== Toxoplasma gondii TGGT1_308090 (Rhoptry protein ROP5) ==

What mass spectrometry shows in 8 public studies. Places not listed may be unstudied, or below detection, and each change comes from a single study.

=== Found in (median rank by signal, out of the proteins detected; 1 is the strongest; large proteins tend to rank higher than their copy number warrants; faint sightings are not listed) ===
cultured cells  rank 3 of 2600 (1 study)
tachyzoites  rank 4 of 4400 (3 studies, 3 to 13)

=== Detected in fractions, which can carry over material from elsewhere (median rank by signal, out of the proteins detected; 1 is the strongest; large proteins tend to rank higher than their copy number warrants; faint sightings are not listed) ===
tachyzoites, cytoskeleton  rank 70 of 980 (1 study)
tachyzoites, exosomes  rank 53 of 320 (1 study)
tachyzoites, ectosomes  rank 47 of 230 (1 study)
tachyzoites, secreted proteins  rank 130 of 610 (1 study)
tachyzoites, vesicle-depleted supernatant  rank 140 of 510 (1 study)

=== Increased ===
Toxoplasma gondii infection vs uninfected, in cultured human cells: quantified only in infected (n=6)
Toxoplasma gondii infection vs uninfected, in mitochondria enriched from cultured human cells: quantified only in infected (n=3)
iron depletion (deferoxamine) vs control, in Toxoplasma gondii GT1 tachyzoites purified from infected human foreskin fibroblast cultures: 1.5× (n=3)

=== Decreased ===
RNA-binding-deficient TgPRO mutant vs wild-type TgPRO, both at reduced 1% oxygen, in Toxoplasma gondii tachyzoites (RH dKU80 background) complemented with TgPRO, grown in human fibroblasts and isolated: 1.5× (n=3)

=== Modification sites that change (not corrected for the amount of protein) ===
S59 phosphorylation (TGGT1_308090): RON13 knock-down complemented with wild-type RON13 vs complemented with catalytically dead RON13, in extracellular RH ΔKu80 Toxoplasma gondii tachyzoites harvested from human foreskin fibroblast cultures: 4.8× higher (n=4)
S59 phosphorylation (TGGT1_308090): wild-type RON13 complementation vs RON13 knock-down, in extracellular RH ΔKu80 Toxoplasma gondii tachyzoites harvested from human foreskin fibroblast cultures: 8.8× higher (n=4)